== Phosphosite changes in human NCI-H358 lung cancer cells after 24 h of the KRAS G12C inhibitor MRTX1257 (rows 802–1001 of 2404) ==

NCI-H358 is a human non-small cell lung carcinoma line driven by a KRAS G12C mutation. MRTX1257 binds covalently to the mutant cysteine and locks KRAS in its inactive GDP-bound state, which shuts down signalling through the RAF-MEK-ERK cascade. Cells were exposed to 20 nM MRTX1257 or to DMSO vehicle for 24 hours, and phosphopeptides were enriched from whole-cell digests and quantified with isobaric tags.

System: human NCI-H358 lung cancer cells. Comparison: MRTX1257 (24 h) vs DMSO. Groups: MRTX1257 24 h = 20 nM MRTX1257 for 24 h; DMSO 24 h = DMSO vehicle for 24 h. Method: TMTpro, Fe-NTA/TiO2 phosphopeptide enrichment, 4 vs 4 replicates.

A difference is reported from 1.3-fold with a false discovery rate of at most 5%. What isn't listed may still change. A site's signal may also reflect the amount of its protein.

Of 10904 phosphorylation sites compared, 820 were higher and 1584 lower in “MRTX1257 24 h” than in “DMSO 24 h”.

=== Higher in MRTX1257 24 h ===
Gene,Residue,Accession,Description,Factor,Replicates agreeing
ZDHHC5,S593,Q9C0B5,Palmitoyltransferase ZDHHC5,1.5-fold,4/4
MTX1,S43,Q13505,Metaxin-1,1.5-fold,4/4
TRAFD1,S415,O14545,TRAF-type zinc finger domain-containing protein 1,1.5-fold,4/4
ABLIM1,S452,O14639,Actin-binding LIM protein 1,1.5-fold,4/4
SAFB2,T201,Q14151,Scaffold attachment factor B2,1.5-fold,4/4
NFIB,S265,O00712,Nuclear factor 1 B-type,1.5-fold,4/4
DEPDC5,S496,O75140,GATOR1 complex protein DEPDC5,1.5-fold,4/4
PALMD,S364,Q9NP74,Palmdelphin,1.5-fold,4/4
SAP30L,S99,Q9HAJ7,Histone deacetylase complex subunit SAP30L,1.5-fold,4/4
TP53BP1,S1426,Q12888,TP53-binding protein 1,1.5-fold,4/4
RBBP6,S772,Q7Z6E9,E3 ubiquitin-protein ligase RBBP6,1.4-fold,4/4
EML4,S144,Q9HC35,Echinoderm microtubule-associated protein-like 4,1.4-fold,4/4
VCPIP1,T745,Q96JH7,Deubiquitinating protein VCPIP1,1.4-fold,4/4
ARHGEF17,S507,Q96PE2,Rho guanine nucleotide exchange factor 17,1.4-fold,4/4
BCL2L11,S86,O43521,Bcl-2-like protein 11,1.4-fold,4/4
PHLPP1,S412,O60346,PH domain leucine-rich repeat-containing protein phosphatase 1,1.4-fold,4/4
SUMO1,S2,P63165,Small ubiquitin-related modifier 1,1.4-fold,4/4
PIKFYVE,S475,Q9Y2I7,1-phosphatidylinositol 3-phosphate 5-kinase,1.4-fold,4/4
SRGAP3,S874,O43295,SLIT-ROBO Rho GTPase-activating protein 3,1.4-fold,4/4
DAB2IP,S747,Q5VWQ8,Disabled homolog 2-interacting protein,1.4-fold,4/4
GTF2I,S674,P78347,General transcription factor II-I,1.4-fold,4/4
LIN52,S28,Q52LA3,Protein lin-52 homolog,1.4-fold,4/4
CDK12,S359,Q9NYV4,Cyclin-dependent kinase 12,1.4-fold,4/4
KIAA1217,S361,Q5T5P2,Sickle tail protein homolog,1.4-fold,4/4
RB1CC1,S261,Q8TDY2,RB1-inducible coiled-coil protein 1,1.4-fold,4/4
SIRT1,S27,Q96EB6,NAD-dependent protein deacetylase sirtuin-1,1.4-fold,4/4
ZBTB47,T390,Q9UFB7,Zinc finger and BTB domain-containing protein 47,1.4-fold,4/4
PLEKHG2,S1310,Q9H7P9,Pleckstrin homology domain-containing family G member 2,1.4-fold,4/4
CREB1,S326,P16220,Cyclic AMP-responsive element-binding protein 1,1.4-fold,4/4
BOD1L1,S538,Q8NFC6,Biorientation of chromosomes in cell division protein 1-like 1,1.4-fold,4/4
GLCCI1,S303,Q86VQ1,Glucocorticoid-induced transcript 1 protein,1.4-fold,4/4
PPIP5K1,S944,Q6PFW1,Inositol hexakisphosphate and diphosphoinositol-pentakisphosphate kinase 1,1.4-fold,4/4
PLEKHF1,S227,Q96S99,Pleckstrin homology domain-containing family F member 1,1.4-fold,4/4
CDK12,S303,Q9NYV4,Cyclin-dependent kinase 12,1.4-fold,4/4
DNAJC5,S12,Q9H3Z4,DnaJ homolog subfamily C member 5,1.4-fold,4/4
SFSWAP,S870,Q12872,"Splicing factor, suppressor of white-apricot homolog",1.4-fold,4/4
POGZ,S1364,Q7Z3K3,Pogo transposable element with ZNF domain,1.4-fold,4/4
PHLDB1,S583,Q86UU1,Pleckstrin homology-like domain family B member 1,1.4-fold,4/4
CRACDL,S646,Q6NV74,CRACD-like protein,1.4-fold,4/4
MED12,S698,Q93074,Mediator of RNA polymerase II transcription subunit 12,1.4-fold,4/4
DCLK1,S353,O15075,Serine/threonine-protein kinase DCLK1,1.4-fold,4/4
SRRM1,S738,Q8IYB3,Serine/arginine repetitive matrix protein 1,1.4-fold,4/4
SRSF5,S233,Q13243,Serine/arginine-rich splicing factor 5,1.4-fold,4/4
LCA5,S42,Q86VQ0,Lebercilin,1.4-fold,4/4
ZNF280C,S285,Q8ND82,Zinc finger protein 280C,1.4-fold,4/4
PPIG,T358,Q13427,Peptidyl-prolyl cis-trans isomerase G,1.4-fold,4/4
PRPF38B,S529,Q5VTL8,Pre-mRNA-splicing factor 38B,1.4-fold,4/4
MICALL2,S660,Q8IY33,MICAL-like protein 2,1.4-fold,4/4
ZC3H18,S110,Q86VM9,Zinc finger CCCH domain-containing protein 18,1.4-fold,4/4
PPP2R5E,S33,Q16537,Serine/threonine-protein phosphatase 2A 56 kDa regulatory subunit epsilon isoform,1.4-fold,4/4
ANKRD17,S2047,O75179,Ankyrin repeat domain-containing protein 17,1.4-fold,4/4
METTL3,S243,Q86U44,N(6)-adenosine-methyltransferase catalytic subunit METTL3,1.4-fold,4/4
PRICKLE2,S806,Q7Z3G6,Prickle-like protein 2,1.4-fold,4/4
SYMPK,S1259,Q92797,Symplekin,1.4-fold,4/4
AJM1,S468,C9J069,Apical junction component 1 homolog,1.4-fold,4/4
WASHC2A,S539,Q641Q2,WASH complex subunit 2A,1.4-fold,4/4
HDGF,S202,P51858,Hepatoma-derived growth factor,1.4-fold,4/4
TJP3,S371,O95049,Tight junction protein ZO-3,1.4-fold,4/4
PPP1R13L,S134,Q8WUF5,RelA-associated inhibitor,1.4-fold,4/4
RAB11FIP1,S345,Q6WKZ4,Rab11 family-interacting protein 1,1.4-fold,4/4
VGLL4,S101,Q14135,Transcription cofactor vestigial-like protein 4,1.4-fold,4/4
EPS8L2,S480,Q9H6S3,Epidermal growth factor receptor kinase substrate 8-like protein 2,1.4-fold,4/4
TASOR,S979,Q9UK61,Protein TASOR,1.4-fold,4/4
TP53BP1,S640,Q12888,TP53-binding protein 1,1.4-fold,4/4
SRRM2,S1542,Q9UQ35,Serine/arginine repetitive matrix protein 2,1.4-fold,4/4
AKAP13,S2498,Q12802,A-kinase anchor protein 13,1.4-fold,4/4
ZNF358,S487,Q9NW07,Zinc finger protein 358,1.4-fold,4/4
TULP4,S1374,Q9NRJ4,Tubby-related protein 4,1.4-fold,4/4
REPS2,S493,Q8NFH8,RalBP1-associated Eps domain-containing protein 2,1.4-fold,4/4
GLCCI1,S406,Q86VQ1,Glucocorticoid-induced transcript 1 protein,1.4-fold,4/4
MAML1,S303,Q92585,Mastermind-like protein 1,1.4-fold,4/4
CRACDL,S490,Q6NV74,CRACD-like protein,1.4-fold,4/4
IRF2BP1,S436,Q8IU81,Interferon regulatory factor 2-binding protein 1,1.4-fold,4/4
PPP1R13L,S395,Q8WUF5,RelA-associated inhibitor,1.4-fold,4/4
SRSF2,S26,Q01130,Serine/arginine-rich splicing factor 2,1.4-fold,4/4
NIPBL,T702,Q6KC79,Nipped-B-like protein,1.4-fold,4/4
NCOR1,S1284,O75376,Nuclear receptor corepressor 1,1.4-fold,4/4
FUBP1,T153,Q96AE4,Far upstream element-binding protein 1,1.4-fold,4/4
MAP1S,S547,Q66K74,Microtubule-associated protein 1S,1.4-fold,4/4
LMNB1,T202,P20700,Lamin-B1,1.4-fold,4/4
EPS8L2,S479,Q9H6S3,Epidermal growth factor receptor kinase substrate 8-like protein 2,1.4-fold,4/4
DSP,S2825,P15924,Desmoplakin,1.4-fold,4/4
KHSRP,S480,Q92945,Far upstream element-binding protein 2,1.4-fold,4/4
SIPA1L3,S100,O60292,Signal-induced proliferation-associated 1-like protein 3,1.4-fold,4/4
MPRIP,S993,Q6WCQ1,Myosin phosphatase Rho-interacting protein,1.4-fold,4/4
GRIP1,S43,Q9Y3R0,Glutamate receptor-interacting protein 1,1.4-fold,4/4
ARHGEF16,S227,Q5VV41,Rho guanine nucleotide exchange factor 16,1.4-fold,4/4
TP53BP1,S1101,Q12888,TP53-binding protein 1,1.4-fold,4/4
CELSR1,S3009,Q9NYQ6,Cadherin EGF LAG seven-pass G-type receptor 1,1.4-fold,4/4
DYNC1LI2,S383,O43237,Cytoplasmic dynein 1 light intermediate chain 2,1.4-fold,4/4
CELSR2,S2648,Q9HCU4,Cadherin EGF LAG seven-pass G-type receptor 2,1.4-fold,4/4
GIT1,S596,Q9Y2X7,ARF GTPase-activating protein GIT1,1.4-fold,4/4
PPFIBP2,S387,Q8ND30,Liprin-beta-2,1.4-fold,4/4
SRRM2,S1890,Q9UQ35,Serine/arginine repetitive matrix protein 2,1.4-fold,4/4
ADSL,S9,P30566,Adenylosuccinate lyase,1.4-fold,4/4
SRRT,S67,Q9BXP5,Serrate RNA effector molecule homolog,1.4-fold,4/4
HMGN3,S78,Q15651,High mobility group nucleosome-binding domain-containing protein 3,1.4-fold,4/4
THRAP3,S737,Q9Y2W1,Thyroid hormone receptor-associated protein 3,1.4-fold,4/4
THRAP3,S53,Q9Y2W1,Thyroid hormone receptor-associated protein 3,1.4-fold,4/4
PML,S527,P29590,Protein PML,1.4-fold,4/4

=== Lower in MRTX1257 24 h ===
Gene,Residue,Accession,Protein,Factor,Replicates agreeing
RPS6KB2,S423,Q9UBS0,Ribosomal protein S6 kinase beta-2,2-fold,4/4
IRS2,S1203,Q9Y4H2,Insulin receptor substrate 2,2-fold,4/4
SPEN,T2421,Q96T58,Msx2-interacting protein,2-fold,4/4
USPL1,S1028,Q5W0Q7,SUMO-specific isopeptidase USPL1,2-fold,4/4
SHROOM3,S1279,Q8TF72,Protein Shroom3,2-fold,4/4
SERBP1,S234,Q8NC51,SERPINE1 mRNA-binding protein 1,2-fold,4/4
SETD1B,T909,Q9UPS6,Histone-lysine N-methyltransferase SETD1B,2-fold,4/4
CLSPN,S205,Q9HAW4,Claspin,2-fold,4/4
SIN3B,T262,O75182,Paired amphipathic helix protein Sin3b,2-fold,4/4
ARHGEF7,S694,Q14155,Rho guanine nucleotide exchange factor 7,2-fold,4/4
WIZ,S983,O95785,Protein Wiz,2-fold,4/4
RBL1,S762,P28749,Retinoblastoma-like protein 1,2-fold,4/4
SRFBP1,S203,Q8NEF9,Serum response factor-binding protein 1,2-fold,4/4
FAM83A,S342,Q86UY5,Protein FAM83A,2-fold,4/4
TOPBP1,T822,Q92547,DNA topoisomerase 2-binding protein 1,2-fold,4/4
CDH11,S714,P55287,Cadherin-11,2-fold,4/4
CLSPN,S1156,Q9HAW4,Claspin,2-fold,4/4
TNS3,S942,Q68CZ2,Tensin-3,2-fold,4/4
CFAP97,S218,Q9P2B7,Cilia- and flagella-associated protein 97,2-fold,4/4
PALM2AKAP2,S383,Q9Y2D5,PALM2-AKAP2 fusion protein,2-fold,4/4
CEP131,S114,Q9UPN4,Centrosomal protein of 131 kDa,2-fold,4/4
DPF2,Y172,Q92785,Zinc finger protein ubi-d4,2-fold,4/4
NUP153,T699,P49790,Nuclear pore complex protein Nup153,2-fold,4/4
AFF4,S836,Q9UHB7,AF4/FMR2 family member 4,2-fold,4/4
DYNC1LI1,S516,Q9Y6G9,Cytoplasmic dynein 1 light intermediate chain 1,2-fold,4/4
ANLN,S65,Q9NQW6,Anillin,2-fold,4/4
PHIP,Y1316,Q8WWQ0,PH-interacting protein,2-fold,4/4
ARHGAP35,S1070,Q9NRY4,Rho GTPase-activating protein 35,2-fold,4/4
NOLC1,S643,Q14978,Nucleolar and coiled-body phosphoprotein 1,2-fold,4/4
ZNF609,S413,O15014,Zinc finger protein 609,2-fold,4/4
TNS3,S941,Q68CZ2,Tensin-3,2-fold,4/4
KDM5A,T1415,P29375,Lysine-specific demethylase 5A,2-fold,4/4
ZNF318,S1896,Q5VUA4,Zinc finger protein 318,2-fold,4/4
PPP1R12A,S409,O14974,Protein phosphatase 1 regulatory subunit 12A,2-fold,4/4
HDGFL2,S454,Q7Z4V5,Hepatoma-derived growth factor-related protein 2,2-fold,4/4
TNKS1BP1,T131,Q9C0C2,182 kDa tankyrase-1-binding protein,2-fold,4/4
PPP4R2,S226,Q9NY27,Serine/threonine-protein phosphatase 4 regulatory subunit 2,2-fold,4/4
RB1,T252,P06400,Retinoblastoma-associated protein,2-fold,4/4
TMPO,S433,P42166,"Lamina-associated polypeptide 2, isoform alpha",2-fold,4/4
NAA30,S199,Q147X3,N-alpha-acetyltransferase 30,2-fold,4/4
ORC1,S287,Q13415,Origin recognition complex subunit 1,2-fold,4/4
MVB12A,S232,Q96EY5,Multivesicular body subunit 12A,2-fold,4/4
MAP7D3,S461,Q8IWC1,MAP7 domain-containing protein 3,2-fold,4/4
FAM83H,S1025,Q6ZRV2,Protein FAM83H,2-fold,4/4
ZNF644,T1020,Q9H582,Zinc finger protein 644,2-fold,4/4
AMFR,S542,Q9UKV5,E3 ubiquitin-protein ligase AMFR,2-fold,4/4
ACIN1,S240,Q9UKV3,Apoptotic chromatin condensation inducer in the nucleus,2-fold,4/4
ZNF318,T842,Q5VUA4,Zinc finger protein 318,2-fold,4/4
ACIN1,S243,Q9UKV3,Apoptotic chromatin condensation inducer in the nucleus,2-fold,4/4
MAP7D1,S460,Q3KQU3,MAP7 domain-containing protein 1,2-fold,4/4
TCOF1,S156,Q13428,Treacle protein,2-fold,4/4
DIAPH3,S1093,Q9NSV4,Protein diaphanous homolog 3,1.9-fold,4/4
BCORL1,S1476,Q5H9F3,BCL-6 corepressor-like protein 1,1.9-fold,4/4
TUT7,S132,Q5VYS8,Terminal uridylyltransferase 7,1.9-fold,4/4
AHCTF1,S1898,Q8WYP5,Protein ELYS,1.9-fold,4/4
MAP7D1,S113,Q3KQU3,MAP7 domain-containing protein 1,1.9-fold,4/4
ZC3HC1,S335,Q86WB0,Zinc finger C3HC-type protein 1,1.9-fold,4/4
TOR4A,S63,Q9NXH8,Torsin-4A,1.9-fold,4/4
PHF3,S1133,Q92576,PHD finger protein 3,1.9-fold,4/4
LIN9,T96,Q5TKA1,Protein lin-9 homolog,1.9-fold,4/4
RB1,T373,P06400,Retinoblastoma-associated protein,1.9-fold,4/4
MCM4,S131,P33991,DNA replication licensing factor MCM4,1.9-fold,4/4
NUMA1,T2055,Q14980,Nuclear mitotic apparatus protein 1,1.9-fold,4/4
MACIR,S25,Q96GV9,Macrophage immunometabolism regulator,1.9-fold,4/4
AHCTF1,S1232,Q8WYP5,Protein ELYS,1.9-fold,4/4
SKA3,S155,Q8IX90,Spindle and kinetochore-associated protein 3,1.9-fold,4/4
CDC20,T70,Q12834,Cell division cycle protein 20 homolog,1.9-fold,4/4
LRRC41,S276,Q15345,Leucine-rich repeat-containing protein 41,1.9-fold,4/4
NFIL3,S286,Q16649,Nuclear factor interleukin-3-regulated protein,1.9-fold,4/4
DBF4,S381,Q9UBU7,Protein DBF4 homolog A,1.9-fold,4/4
TCOF1,S381,Q13428,Treacle protein,1.9-fold,4/4
EDC3,T173,Q96F86,Enhancer of mRNA-decapping protein 3,1.9-fold,4/4
NOLC1,T597,Q14978,Nucleolar and coiled-body phosphoprotein 1,1.9-fold,4/4
SKA2,S101,Q8WVK7,Spindle and kinetochore-associated protein 2,1.9-fold,4/4
PROSER2,S43,Q86WR7,Proline and serine-rich protein 2,1.9-fold,4/4
USP36,S546,Q9P275,Ubiquitin carboxyl-terminal hydrolase 36,1.9-fold,4/4
AFDN,S1799,P55196,Afadin,1.9-fold,4/4
PTPDC1,S438,A2A3K4,Protein tyrosine phosphatase domain-containing protein 1,1.9-fold,4/4
CDC25B,S249,P30305,M-phase inducer phosphatase 2,1.9-fold,4/4
SUPT6H,S91,Q7KZ85,Transcription elongation factor SPT6,1.9-fold,4/4
ATRX,S598,P46100,Transcriptional regulator ATRX,1.9-fold,4/4
SETD2,T1872,Q9BYW2,Histone-lysine N-methyltransferase SETD2,1.9-fold,4/4
ARHGEF2,S932,Q92974,Rho guanine nucleotide exchange factor 2,1.9-fold,4/4
PSRC1,S150,Q6PGN9,Proline/serine-rich coiled-coil protein 1,1.9-fold,4/4
IVNS1ABP,S277,Q9Y6Y0,Influenza virus NS1A-binding protein,1.9-fold,4/4
PARP2,S33,Q9UGN5,Poly [ADP-ribose] polymerase 2,1.9-fold,4/4
ZFR,S1054,Q96KR1,Zinc finger RNA-binding protein,1.9-fold,4/4
LIMA1,S228,Q9UHB6,LIM domain and actin-binding protein 1,1.9-fold,4/4
RBL1,T369,P28749,Retinoblastoma-like protein 1,1.9-fold,4/4
NUFIP2,T87,Q7Z417,FMR1-interacting protein NUFIP2,1.9-fold,4/4
USP36,T581,Q9P275,Ubiquitin carboxyl-terminal hydrolase 36,1.9-fold,4/4
ZC3HC1,S321,Q86WB0,Zinc finger C3HC-type protein 1,1.9-fold,4/4
TAF15,S438,Q92804,TATA-binding protein-associated factor 2N,1.9-fold,4/4
MBD3,S85,O95983,Methyl-CpG-binding domain protein 3,1.9-fold,4/4
SNURF,S34,Q9Y675,SNRPN upstream reading frame protein,1.9-fold,4/4
FOXK1,S445,P85037,Forkhead box protein K1,1.9-fold,4/4
SYNRG,S580,Q9UMZ2,Synergin gamma,1.9-fold,4/4
LCP1,S7,P13796,Plastin-2,1.9-fold,4/4
RAB11FIP5,S391,Q9BXF6,Rab11 family-interacting protein 5,1.9-fold,4/4
RHBDF2,S385,Q6PJF5,Inactive rhomboid protein 2,1.9-fold,4/4